PC P-22:0

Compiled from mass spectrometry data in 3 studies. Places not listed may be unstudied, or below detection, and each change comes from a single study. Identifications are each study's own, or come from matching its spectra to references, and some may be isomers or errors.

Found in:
• sciatic nerve (Mus musculus); 1 study
• ear skin (Mus musculus); 1 study
• distal colon (Rattus norvegicus); 1 study

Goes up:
• tumor vs no tumor, without fish oil, in distal colon of rats: 4.3× (n=3)
• Spade vs wild type at 10 weeks, in ear skin of mice at 10 weeks of age: 4× (n=3)